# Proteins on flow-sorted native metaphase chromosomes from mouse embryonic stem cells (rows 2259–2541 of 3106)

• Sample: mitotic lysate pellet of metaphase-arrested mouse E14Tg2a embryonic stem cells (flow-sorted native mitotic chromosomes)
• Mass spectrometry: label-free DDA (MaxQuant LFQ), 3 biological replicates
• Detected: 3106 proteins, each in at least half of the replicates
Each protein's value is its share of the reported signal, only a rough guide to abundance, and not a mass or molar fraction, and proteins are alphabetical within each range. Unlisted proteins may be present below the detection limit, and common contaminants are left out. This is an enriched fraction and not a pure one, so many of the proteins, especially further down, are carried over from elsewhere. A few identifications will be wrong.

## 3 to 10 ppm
Symbol	Accession	Description	Known location
Abcf3	Q8K268	ATP-binding cassette sub-family F member 3	
Acad9	Q8JZN5	Complex I assembly factor ACAD9, mitochondrial	mitochondrion
Actr1a	P61164	Alpha-centractin	cytoplasm and cytoskeleton
Adar	Q99MU3	Double-stranded RNA-specific adenosine deaminase	cytoplasm and nucleus
Afg3l2	Q8JZQ2	Mitochondrial inner membrane m-AAA protease component AFG3L2	mitochondrion
Agps	Q8C0I1	Alkyldihydroxyacetonephosphate synthase, peroxisomal	peroxisome
Ak4	Q9WUR9	Adenylate kinase 4, mitochondrial	mitochondrion
Aldh9a1	Q9JLJ2	4-trimethylaminobutyraldehyde dehydrogenase	cytoplasm and cytosol
Ankle2	Q6P1H6	Ankyrin repeat and LEM domain-containing protein 2	endoplasmic reticulum
Arfgef2	A2A5R2	Brefeldin A-inhibited guanine nucleotide-exchange protein 2	cytoplasm and membrane
Arid3a	Q62431	AT-rich interactive domain-containing protein 3A	nucleus and cytoplasm
Arl6ip4	Q9JM93	ADP-ribosylation factor-like protein 6-interacting protein 4	nucleus and nucleolus
Arpc5l	Q9D898	Actin-related protein 2/3 complex subunit 5-like protein	cytoplasm and cytoskeleton
Asah1	Q9WV54	Acid ceramidase	lysosome and secreted
Atf6	F6VAN0	Cyclic AMP-dependent transcription factor ATF-6 alpha	endoplasmic reticulum and Golgi
Atic	Q9CWJ9	Bifunctional purine biosynthesis protein ATIC	cytoplasm and cytosol
Atp5if1	O35143	ATPase inhibitor, mitochondrial	mitochondrion
Atp5pf	P97450	ATP synthase peripheral stalk subunit F6, mitochondrial	mitochondrion
Atp6v1e1	P50518	V-type proton ATPase subunit E 1	apical cell membrane and cytoplasmic vesicle
Basp1	Q91XV3	Brain acid soluble protein 1	cell membrane and cell projection
Bax	Q07813	Apoptosis regulator BAX	mitochondrion and cytoplasm
Bckdhb	Q6P3A8	2-oxoisovalerate dehydrogenase subunit beta, mitochondrial	mitochondrion
Bckdk	O55028	Branched-chain alpha-ketoacid dehydrogenase kinase	mitochondrion
Bcl2l13	P59017	Bcl-2-like protein 13	mitochondrion
Bdh1	Q80XN0	D-beta-hydroxybutyrate dehydrogenase, mitochondrial	mitochondrion
Bnc2	Q8BMQ3	Zinc finger protein basonuclin-2	nucleus
Bzw2	Q91VK1	eIF5-mimic protein 1	cytoplasm
Ca2	P00920	Carbonic anhydrase 2	cytoplasm and cell membrane
Cap1	P40124	Adenylyl cyclase-associated protein 1	cell membrane
Casp3	P70677	Caspase-3	cytoplasm
Ccnb2	P30276	G2/mitotic-specific cyclin-B2	
Ccnk	O88874	Cyclin-K	nucleus
Ccnt1	Q9QWV9	Cyclin-T1	nucleus
Cdc40	Q9DC48	Pre-mRNA-processing factor 17	nucleus
Cdc7	Q9Z0H0	Cell division cycle 7-related protein kinase	nucleus
Cdipt	Q8VDP6	CDP-diacylglycerol--inositol 3-phosphatidyltransferase	endoplasmic reticulum and cell membrane
Cdyl	Q9WTK2	Chromodomain Y-like protein	nucleus and chromosome
Cenpp	Q9CZ92	Centromere protein P	nucleus and chromosome
Cenpx	Q8C4X1	Centromere protein X	nucleus and chromosome
Cep63	Q3UPP8	Centrosomal protein of 63 kDa	cytoplasm and cytoskeleton
Cep68	Q8C0D9	Centrosomal protein of 68 kDa	cytoplasm and cytoskeleton
Cep78	Q6IRU7	Centrosomal protein of 78 kDa	cytoplasm and cytoskeleton
Cggbp1	Q8BHG9	CGG triplet repeat-binding protein 1	nucleus
Cgnl1	Q6AW69	Cingulin-like protein 1	cell junction and tight junction
Chaf1a	Q9QWF0	Chromatin assembly factor 1 subunit A	nucleus
Chd1l	Q9CXF7	Chromodomain-helicase-DNA-binding protein 1-like	nucleus and chromosome
Clic4	Q9QYB1	Chloride intracellular channel protein 4	cytoplasm and cytoskeleton
Clpp	O88696	ATP-dependent Clp protease proteolytic subunit, mitochondrial	mitochondrion
Clptm1	Q8VBZ3	Putative lipid scramblase CLPTM1	membrane
Cnot2	Q8C5L3	CCR4-NOT transcription complex subunit 2	cytoplasm and nucleus
Cog2	Q921L5	Conserved oligomeric Golgi complex subunit 2	Golgi
Copg2	Q9QXK3	Coatomer subunit gamma-2	cytoplasm and cytosol
Cops3	O88543	COP9 signalosome complex subunit 3	cytoplasm and nucleus
Copz1	P61924	Coatomer subunit zeta-1	cytoplasm and Golgi
Cpsf7	Q8BTV2	Cleavage and polyadenylation specificity factor subunit 7	nucleus and cytoplasm
Crmp1	P97427	Dihydropyrimidinase-related protein 1	cytoplasm and cytoskeleton
Crtap	Q9CYD3	Cartilage-associated protein	secreted and extracellular space
Csnk1e	Q9JMK2	Casein kinase I isoform epsilon	cytoplasm and nucleus
Cstb	Q62426	Cystatin-B	cytoplasm
Ctsz	Q9WUU7	Cathepsin Z	lysosome
Cwc25	Q9DBF7	Pre-mRNA-splicing factor CWC25 homolog	nucleus
Cyrib	Q921M7	CYFIP-related Rac1 interactor B	membrane and mitochondrion
Dapk1	Q80YE7	Death-associated protein kinase 1	
Dapk3	O54784	Death-associated protein kinase 3	nucleus and pml body
Dcp1a	Q91YD3	mRNA-decapping enzyme 1A	cytoplasm and p-body
Dcp2	Q9CYC6	m7GpppN-mRNA hydrolase	cytoplasm and p-body
Dennd2c	Q6P9P8	DENN domain-containing protein 2C	
Dgcr8	Q9EQM6	Microprocessor complex subunit DGCR8	nucleus and nucleolus
Dhfr	P00375	Dihydrofolate reductase	mitochondrion and cytoplasm
Dicer1	Q8R418	Endoribonuclease Dicer	cytoplasm
Dlc1	Q9R0Z9	Rho GTPase-activating protein 7	cytoplasm and cell junction
Dlst	Q9D2G2	Dihydrolipoyllysine-residue succinyltransferase component of 2-oxoglutarate dehydrogenase complex, mitochondrial	mitochondrion and nucleus
Dmd	P11531	Dystrophin	cell membrane and sarcolemma
Dnajc7	Q9QYI3	DnaJ homolog subfamily C member 7	cytoplasm and nucleus
Dus3l	Q91XI1	tRNA-dihydrouridine(47) synthase [NAD(P)(+)]-like	
Edc3	Q8K2D3	Enhancer of mRNA-decapping protein 3	cytoplasm and p-body
Eif2s3y	Q9Z0N2	Eukaryotic translation initiation factor 2 subunit 3, Y-linked	
Eif4g3	Q80XI3	Eukaryotic translation initiation factor 4 gamma 3	
Ell	O08856	RNA polymerase II elongation factor ELL	nucleus and cajal body
Enah	Q03173	Protein enabled homolog	cytoplasm and cytoskeleton
Enpp3	Q6DYE8	Ectonucleotide pyrophosphatase/phosphodiesterase family member 3	cell membrane and apical cell membrane
Ep300	B2RWS6	Histone acetyltransferase p300	cytoplasm and nucleus
Epc1	Q8C9X6	Enhancer of polycomb homolog 1	nucleus and cytoplasm
Epop	Q7TNS8	Elongin BC and Polycomb repressive complex 2-associated protein	nucleus and chromosome
Ercc4	Q9QZD4	DNA repair endonuclease XPF	nucleus and chromosome
Erf	P70459	ETS domain-containing transcription factor ERF	nucleus
Esco2	Q8CIB9	N-acetyltransferase ESCO2	nucleus and chromosome
Exoc2	Q9D4H1	Exocyst complex component 2	midbody and midbody ring
Exoc3	Q6KAR6	Exocyst complex component 3	cytoplasm and perinuclear region
Fads1	Q920L1	Acyl-CoA (8-3)-desaturase	endoplasmic reticulum and mitochondrion
Farsb	Q9WUA2	Phenylalanine--tRNA ligase beta subunit	cytoplasm
Fbxw8	Q8BIA4	F-box/WD repeat-containing protein 8	cytoplasm and perinuclear region
Fermt2	Q8CIB5	Fermitin family homolog 2	cytoplasm and cell cortex
Fkbp1a	P26883	Peptidyl-prolyl cis-trans isomerase FKBP1A	cytoplasm and cytosol
Gak	Q99KY4	Cyclin-G-associated kinase	cytoplasm and perinuclear region
Gcat	O88986	2-amino-3-ketobutyrate coenzyme A ligase, mitochondrial	mitochondrion and nucleus
Gcdh	Q60759	Glutaryl-CoA dehydrogenase, mitochondrial	mitochondrion
Gclm	O09172	Glutamate--cysteine ligase regulatory subunit	
Gemin6	Q9CX53	Gem-associated protein 6	nucleus and nucleoplasm
Gga2	Q6P5E6	ADP-ribosylation factor-binding protein GGA2	Golgi and endosome membrane
Gkap1	Q9JMB0	G kinase-anchoring protein 1	Golgi
Gna13	P27601	Guanine nucleotide-binding protein subunit alpha-13	membrane and melanosome
Gnas	P63094	Guanine nucleotide-binding protein G(s) subunit alpha isoforms short	cell membrane
Gorasp2	Q99JX3	Golgi reassembly-stacking protein 2	Golgi and endoplasmic reticulum
Gpd2	Q64521	Glycerol-3-phosphate dehydrogenase, mitochondrial	mitochondrion
Gpi	P06745	Glucose-6-phosphate isomerase	cytoplasm and secreted
Gpn1	Q8VCE2	GPN-loop GTPase 1	cytoplasm and nucleus
Grpel1	Q99LP6	GrpE protein homolog 1, mitochondrial	mitochondrion
Grsf1	Q8C5Q4	G-rich sequence factor 1	mitochondrion
Grtp1	Q9D3N8	Growth hormone-regulated TBC protein 1	
Gtf3c4	Q8BMQ2	General transcription factor 3C polypeptide 4	nucleus
Haus5	Q9D786	HAUS augmin-like complex subunit 5	cytoplasm and cytoskeleton
Hbs1l	Q69ZS7	HBS1-like protein	cytoplasm
Hdgfl3	Q9JMG7	Hepatoma-derived growth factor-related protein 3	nucleus
Hsd17b10	O08756	3-hydroxyacyl-CoA dehydrogenase type-2	mitochondrion
Hspbap1	Q8BK58	HSPB1-associated protein 1	cytoplasm
Ibtk	Q6ZPR6	Inhibitor of Bruton tyrosine kinase	cytoplasm and membrane
Idh1	O88844	Isocitrate dehydrogenase [NADP] cytoplasmic	cytoplasm and cytosol
Ifitm2	Q99J93	Interferon-induced transmembrane protein 2	cell membrane and lysosome
Ing3	Q8VEK6	Inhibitor of growth protein 3	nucleus
Ints14	Q8R3P6	Integrator complex subunit 14	nucleus
Ints2	Q80UK8	Integrator complex subunit 2	nucleus and cytoplasm
Irf2bpl	Q8K3X4	Probable E3 ubiquitin-protein ligase IRF2BPL	nucleus
Itgb3bp	Q9CQ82	Centromere protein R	nucleus and chromosome
Kctd10	Q922M3	BTB/POZ domain-containing adapter for CUL3-mediated RhoA degradation protein 3	nucleus
Kdm5a	Q3UXZ9	Lysine-specific demethylase 5A	nucleus and nucleolus
Khsrp	Q3U0V1	Far upstream element-binding protein 2	nucleus and cytoplasm
Kirrel1	Q80W68	Kin of IRRE-like protein 1	cell membrane
Kmt5c	Q6Q783	Histone-lysine N-methyltransferase KMT5C	nucleus and chromosome
Kpna6	O35345	Importin subunit alpha-7	cytoplasm
Lamp1	P11438	Lysosome-associated membrane glycoprotein 1	lysosome and endosome membrane
Leng8	Q8CBY3	Leukocyte receptor cluster member 8 homolog	
Leo1	Q5XJE5	RNA polymerase-associated protein LEO1	nucleus
Lgmn	O89017	Legumain	lysosome
Lrpap1	P55302	Alpha-2-macroglobulin receptor-associated protein	rough endoplasmic reticulum lumen and endoplasmic reticulum
Lsm4	Q9QXA5	U6 snRNA-associated Sm-like protein LSm4	nucleus
Map2k7	Q8CE90	Dual specificity mitogen-activated protein kinase kinase 7	nucleus and cytoplasm
Mapre2	Q8R001	Microtubule-associated protein RP/EB family member 2	cytoplasm and cytoskeleton
Maz	P56671	Myc-associated zinc finger protein	nucleus
Mcfd2	Q8K5B2	Multiple coagulation factor deficiency protein 2 homolog	endoplasmic reticulum and Golgi
Mdh1	P14152	Malate dehydrogenase, cytoplasmic	cytoplasm and cytosol
Me2	Q99KE1	NAD-dependent malic enzyme, mitochondrial	mitochondrion
Men1	O88559	Menin	nucleus
Mest	Q07646	Mesoderm-specific transcript protein	endoplasmic reticulum
Mia2	Q91ZV0	Melanoma inhibitory activity protein 2	endoplasmic reticulum
Mier1	Q5UAK0	Mesoderm induction early response protein 1	nucleus
Mios	Q8VE19	GATOR2 complex protein MIOS	lysosome
Mms19	Q9D071	MMS19 nucleotide excision repair protein homolog	nucleus and cytoplasm
Mmut	P16332	Methylmalonyl-CoA mutase, mitochondrial	mitochondrion and cytoplasm
Mogs	Q80UM7	Mannosyl-oligosaccharide glucosidase	endoplasmic reticulum
Mpp7	Q8BVD5	MAGUK p55 subfamily member 7	membrane and lateral cell membrane
Mpst	Q99J99	3-mercaptopyruvate sulfurtransferase	cytoplasm and mitochondrion
Mrpl3	Q99N95	Large ribosomal subunit protein uL3m	mitochondrion
Mrpl4	Q9DCU6	Large ribosomal subunit protein uL4m	mitochondrion
Mrpl41	Q9CQN7	Large ribosomal subunit protein mL41	mitochondrion
Mtfr1l	Q9CWE0	Mitochondrial fission regulator 1-like	mitochondrion
Mtpn	P62774	Myotrophin	cytoplasm and nucleus
Mvp	Q9EQK5	Major vault protein	cytoplasm and nucleus
Myo7a	P97479	Unconventional myosin-VIIa	cytoplasm and cell cortex
Naa16	Q9DBB4	N-alpha-acetyltransferase 16, NatA auxiliary subunit	
Nae1	Q8VBW6	NEDD8-activating enzyme E1 regulatory subunit	cell membrane
Ncbp2	Q9CQ49	Nuclear cap-binding protein subunit 2	nucleus and cytoplasm
Ndufa9	Q9DC69	NADH dehydrogenase [ubiquinone] 1 alpha subcomplex subunit 9, mitochondrial	mitochondrion
Ndufb5	Q9CQH3	NADH dehydrogenase [ubiquinone] 1 beta subcomplex subunit 5, mitochondrial	mitochondrion
Ndufs2	Q91WD5	NADH dehydrogenase [ubiquinone] iron-sulfur protein 2, mitochondrial	mitochondrion
Ndufs4	Q9CXZ1	NADH dehydrogenase [ubiquinone] iron-sulfur protein 4, mitochondrial	mitochondrion
Ndufs7	Q9DC70	NADH dehydrogenase [ubiquinone] iron-sulfur protein 7, mitochondrial	mitochondrion
Nectin2	P32507	Nectin-2	cell membrane
Nelfb	Q8C4Y3	Negative elongation factor B	nucleus
Nfatc2ip	O09130	NFATC2-interacting protein	nucleus and cytoplasm
Nfs1	Q9Z1J3	Cysteine desulfurase	mitochondrion
Nherf1	P70441	Na(+)/H(+) exchange regulatory cofactor NHE-RF1	cytoplasm and apical cell membrane
Nhsl3	A2A7S8	NHS-like protein 3	
Nodal	P43021	Nodal	secreted
Ofd1	Q80Z25	Centriole and centriolar satellite protein OFD1	cytoplasm and cytoskeleton
Opa1	P58281	Dynamin-like GTPase OPA1, mitochondrial	mitochondrion
Pacsin2	Q9WVE8	Protein kinase C and casein kinase substrate in neurons protein 2	cytoplasm and cytoskeleton
Pak2	Q8CIN4	Serine/threonine-protein kinase PAK 2	cytoplasm and nucleus
Pald1	P70261	Paladin	cytoplasm and cytosol
Pals1	Q9JLB2	Protein PALS1	Golgi and cell membrane
Pcid2	Q8BFV2	PCI domain-containing protein 2	cytoplasm and nucleus
Pcolce	Q61398	Procollagen C-endopeptidase enhancer 1	secreted
Pcyt1a	P49586	Choline-phosphate cytidylyltransferase A	cytoplasm and cytosol
Pdcd6	P12815	Programmed cell death protein 6	endoplasmic reticulum and cytoplasmic vesicle
Pex1	Q5BL07	Peroxisomal ATPase PEX1	cytoplasm and cytosol
Pex6	Q99LC9	Peroxisomal ATPase PEX6	cytoplasm and cytosol
Pfdn2	O70591	Prefoldin subunit 2	nucleus and cytoplasm
Pfdn6	Q03958	Prefoldin subunit 6	
Pgls	Q9CQ60	6-phosphogluconolactonase	cytoplasm
Phf10	Q9D8M7	PHD finger protein 10	nucleus
Pik3r4	Q8VD65	Phosphoinositide 3-kinase regulatory subunit 4	late endosome and cytoplasmic vesicle
Pipox	Q9D826	Peroxisomal sarcosine oxidase	peroxisome
Pitpnb	P53811	Phosphatidylinositol transfer protein beta isoform	Golgi and endoplasmic reticulum
Pkp1	P97350	Plakophilin-1	nucleus and cytoplasm
Plcd3	Q8K2J0	1-phosphatidylinositol 4,5-bisphosphate phosphodiesterase delta-3	membrane and cytoplasm
Polr1h	Q791N7	DNA-directed RNA polymerase I subunit RPA12	nucleus and nucleolus
Polr2d	Q9D7M8	DNA-directed RNA polymerase II subunit RPB4	nucleus
Polr2l	P62876	DNA-directed RNA polymerases I, II, and III subunit RPABC5	nucleus and nucleolus
Pom121	Q8K3Z9	Nuclear envelope pore membrane protein POM 121	nucleus and nuclear pore complex
Pop7	Q9DCH2	Ribonuclease P protein subunit p20	nucleus and nucleolus
Ppib	P24369	Peptidyl-prolyl cis-trans isomerase B	endoplasmic reticulum and melanosome
Ppil4	Q9CXG3	Peptidyl-prolyl cis-trans isomerase-like 4	nucleus
Ppp6r1	Q7TSI3	Serine/threonine-protein phosphatase 6 regulatory subunit 1	cytoplasm
Prkci	Q62074	Protein kinase C iota type	cytoplasm and membrane
Prpsap2	Q8R574	Phosphoribosyl pyrophosphate synthase-associated protein 2	
Psma7/Psma8	Q9Z2U0	Proteasome subunit alpha type-7	cytoplasm and nucleus
Psmb1	O09061	Proteasome subunit beta type-1	cytoplasm and nucleus
Psme3	P61290	Proteasome activator complex subunit 3	nucleus and cytoplasm
Psme4	Q5SSW2	Proteasome activator complex subunit 4	cytoplasm and cytosol
Ptpn6	P29351	Tyrosine-protein phosphatase non-receptor type 6	cytoplasm and nucleus
Q8R3Y5	Q8R3Y5	Uncharacterized protein C19orf47 homolog	
Rab23	P35288	Ras-related protein Rab-23	cell membrane and cytoplasm
Rab3gap2	Q8BMG7	Rab3 GTPase-activating protein non-catalytic subunit	cytoplasm and endoplasmic reticulum
Rars2	Q3U186	Probable arginine--tRNA ligase, mitochondrial	mitochondrion
Rbm22	Q8BHS3	Pre-mRNA-splicing factor RBM22	nucleus and cytoplasm
Rdx	P26043	Radixin	cell membrane and cytoplasm
Reps1	O54916	RalBP1-associated Eps domain-containing protein 1	membrane and clathrin-coated pit
Rhot2	Q8JZN7	Mitochondrial Rho GTPase 2	mitochondrion
Ric8a	Q3TIR3	Chaperone Ric-8A	cytoplasm and cell cortex
Rictor	Q6QI06	Rapamycin-insensitive companion of mTOR	cell membrane and endoplasmic reticulum
Riox1	Q9JJF3	Ribosomal oxygenase 1	nucleus and nucleolus
Rmdn3	Q3UJU9	Regulator of microtubule dynamics protein 3	mitochondrion and cytoplasm
Rmi1	Q9D4G9	RecQ-mediated genome instability protein 1	nucleus
Rnf138	Q9CQE0	E3 ubiquitin-protein ligase RNF138	chromosome
Rock1	P70335	Rho-associated protein kinase 1	cytoplasm and cytoskeleton
Sap130	Q8BIH0	Histone deacetylase complex subunit SAP130	nucleus
Sar1a	P36536	Small COPII coat GTPase SAR1A	endoplasmic reticulum and Golgi
Sart3	Q9JLI8	Spliceosome associated factor 3, U4/U6 recycling protein	nucleus and nucleoplasm
Sde2	Q8K1J5	Splicing regulator SDE2	nucleus and cytoplasm
Sdhb	Q9CQA3	Succinate dehydrogenase [ubiquinone] iron-sulfur subunit, mitochondrial	mitochondrion
Septin11	Q8C1B7	Septin-11	cytoplasm and cytoskeleton
Septin9	Q80UG5	Septin-9	cytoplasm and cytoskeleton
Sfswap	Q3USH5	Splicing factor, suppressor of white-apricot homolog	nucleus
Sh3bp4	Q921I6	SH3 domain-binding protein 4	membrane and clathrin-coated pit
Skp2	Q9Z0Z3	S-phase kinase-associated protein 2	cytoplasm and nucleus
Slc20a2	Q80UP8	Sodium-dependent phosphate transporter 2	cell membrane and apical cell membrane
Snapc1	Q8K0S9	snRNA-activating protein complex subunit 1	nucleus
Snx5	Q9D8U8	Sorting nexin-5	endosome and early endosome
Sp1	O89090	Transcription factor Sp1	nucleus and cytoplasm
Spin1	Q61142	Spindlin-1	nucleus and cytoplasm
Spr	Q64105	Sepiapterin reductase	cytoplasm
Srpk2	O54781	SRSF protein kinase 2	cytoplasm and nucleus
Stk24	Q99KH8	Serine/threonine-protein kinase 24	cytoplasm and nucleus
Supt5h	O55201	Transcription elongation factor SPT5	nucleus
Taf1a	P97357	TATA box-binding protein-associated factor RNA polymerase I subunit A	nucleus and nucleolus
Taf6	Q62311	Transcription initiation factor TFIID subunit 6	nucleus
Taf9/Taf9b	Q8VI33	Transcription initiation factor TFIID subunit 9	nucleus
Tarbp2	P97473	RISC-loading complex subunit TARBP2	cytoplasm and perinuclear region
Tbc1d15	Q9CXF4	TBC1 domain family member 15	cytoplasm
Tbrg1	Q3UB74	Transforming growth factor beta regulator 1	nucleus
Tcerg1	Q8CGF7	Transcription elongation regulator 1	nucleus
Tcf7l1	Q9Z1J1	Transcription factor 7-like 1	nucleus
Tdrd3	Q91W18	Tudor domain-containing protein 3	cytoplasm and nucleus
Tead1/Tead3	P30051	Transcriptional enhancer factor TEF-1	nucleus
Tfb1m	Q8JZM0	Dimethyladenosine transferase 1, mitochondrial	mitochondrion
Thada	A8C756	tRNA (32-2'-O)-methyltransferase regulator THADA	
Thoc3	Q8VE80	THO complex subunit 3	nucleus
Tmco1	Q921L3	Calcium load-activated calcium channel	endoplasmic reticulum and Golgi
Tmem201	A2A8U2	Transmembrane protein 201	nucleus
Tmtc3	Q8BRH0	Protein O-mannosyl-transferase TMTC3	membrane and endoplasmic reticulum
Topors	Q80Z37	E3 ubiquitin-protein ligase Topors	nucleus and pml body
Traf7	Q922B6	E3 ubiquitin-protein ligase TRAF7	cytoplasmic vesicle and cytoplasm
Trmt2a	Q8BNV1	tRNA (uracil-5-)-methyltransferase homolog A	cytoplasm and cytosol
Ttll12	Q3UDE2	Tubulin--tyrosine ligase-like protein 12	cytoplasm and midbody
Ttll4	Q80UG8	Tubulin monoglutamylase TTLL4	cytoplasm and cell projection
Tubb2a	Q7TMM9	Tubulin beta-2A chain	cytoplasm and cytoskeleton
Tubgcp6	G5E8P0	Gamma-tubulin complex component 6	cytoplasm and cytoskeleton
Ube2c	Q9D1C1	Ubiquitin-conjugating enzyme E2 C	
Ube2l3	P68037	Ubiquitin-conjugating enzyme E2 L3	nucleus and cytoplasm
Ubr7	Q8BU04	Putative E3 ubiquitin-protein ligase UBR7	
Ugdh	O70475	UDP-glucose 6-dehydrogenase	
Utp14b	Q6EJB6	U3 small nucleolar RNA-associated protein 14 homolog B	nucleus and nucleolus
Vat1	Q62465	Synaptic vesicle membrane protein VAT-1 homolog	cytoplasm and mitochondrion
Vmp1	Q99KU0	Vacuole membrane protein 1	endoplasmic reticulum and cell membrane
Washc4	Q3UMB9	WASH complex subunit 4	early endosome
Wdr26	Q8C6G8	WD repeat-containing protein 26	cytoplasm and nucleus
Wdr59	Q8C0M0	GATOR2 complex protein WDR59	lysosome
Ylpm1	Q9R0I7	YLP motif-containing protein 1	nucleus
Zic3/Zic1	Q62521	Zinc finger protein ZIC 3	nucleus and cytoplasm
Zmpste24	Q80W54	CAAX prenyl protease 1 homolog	endoplasmic reticulum and nucleus
Znf652	Q5DU09	Zinc finger protein 652	nucleus
Znf710	Q3U288	Zinc finger protein 710	nucleus
Znrd2	P56873	Protein ZNRD2	cytoplasm